== Escherichia coli pepQ – Xaa-Pro dipeptidase ==

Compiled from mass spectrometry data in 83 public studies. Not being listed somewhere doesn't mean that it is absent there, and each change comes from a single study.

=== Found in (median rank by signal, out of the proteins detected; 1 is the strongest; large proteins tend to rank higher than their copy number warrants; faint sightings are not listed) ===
- cultured cells (Escherichia coli with Piromyces finnis); no. 220 of 1600 (1 study)
- biofilm; no. 300 of 2100 (2 studies, 270 to 320)
- cultured cells (Escherichia coli with Escherichia virus T7); no. 340 of 2700 (1 study)
- adhered cells; no. 270 of 1000 (1 study)
- cultured cells; no. 340 of 1600 (72 studies, middle half 270 to 440)
- cultured cells (Escherichia coli with Escherichia phage hildybeyeler); no. 430 of 2400 (1 study)
- cultured cells (Escherichia coli with Eggerthella lenta); no. 450 of 1300 (1 study)
- SNU-C5 cells (Homo sapiens with Escherichia coli); no. 5800 of 9100 (1 study)

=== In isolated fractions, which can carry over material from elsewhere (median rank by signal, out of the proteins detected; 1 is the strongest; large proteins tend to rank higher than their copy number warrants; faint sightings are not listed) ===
- cultured cells, soluble fraction; no. 380 of 2100 (1 study)
- culture medium (Escherichia phage lambda with Escherichia coli); no. 320 of 1500 (1 study)
- cultured cells, Tris-soluble fraction; no. 240 of 830 (1 study)

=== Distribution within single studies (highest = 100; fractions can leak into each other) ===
- fractions of cultured cells: Tris-soluble fraction 100

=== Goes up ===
- OOPS interphase (protein-RNA adducts) from UV-cross-linked Escherichia coli cells | RNase digestion vs no RNase | 2.7-fold (n=4)
- Escherichia coli K-12 MG1655 cultures in minimal medium | 0.45 mM glyphosate from start (chronic) vs vehicle control | 1.8-fold (n=3)
- Escherichia coli K-12 MG1655 cultures in minimal medium | 0.95 mM glyphosate from start (chronic) vs vehicle control | 2.4-fold (n=3)
- Escherichia coli K-12 MG1655 cultures in minimal medium | 0.95 mM glyphosate added at 4 h (acute) vs vehicle control | 2-fold (n=3)

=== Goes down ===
- OOPS interphase (protein-RNA adducts) from UV-cross-linked Escherichia coli K-12 DH5α cells grown in M9LB medium | early stationary phase vs exponential phase | 1.6-fold (n=3)
- Escherichia coli ATCC 25922 grown to early stationary phase in Mueller-Hinton broth | nitroxoline-resistant mutant M10 vs wild type | 1.6-fold (n=4)
- Escherichia coli BW25113 cells grown anaerobically in LB with nitrate | tusA deletion vs wild type | 1.7-fold (n=3)

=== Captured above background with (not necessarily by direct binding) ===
- streptavidin pull-downs from wild-type Escherichia coli cell lysate | Ap3A photoaffinity probe with UV vs beads only | 15-fold (n=3)
- streptavidin pull-downs from wild-type Escherichia coli cell lysate | Ap3A photoaffinity probe vs control compound con-1 | 13-fold (n=3)
- streptavidin pull-downs from wild-type Escherichia coli cell lysate | Ap4A photoaffinity probe with UV vs beads only | 19-fold (n=3)
- streptavidin pull-downs from wild-type Escherichia coli cell lysate | Ap4A photoaffinity probe vs control compound con-1 | 18-fold (n=3)
- streptavidin pull-downs from wild-type Escherichia coli cell lysate | Ap4A photoaffinity probe with UV vs without UV | 9.2-fold (n=3)
- pull-downs from Escherichia coli MG1655 lysate with immobilized DXPS-ABP 1 adducts | DXPS-ABP 1 adduct pull-down vs biotin control | 2.1-fold (n=3, technical repeats)

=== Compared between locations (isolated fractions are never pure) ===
- Escherichia coli K-12 MG1655 cells grown in LB to early stationary phase | Tris/Triton X-100-soluble fraction vs Tris-soluble fraction | quantified only in Tris-soluble (n=3)
- Escherichia coli cultured cells | outer membrane vesicles vs parent whole bacteria | 130-fold lower (n=3)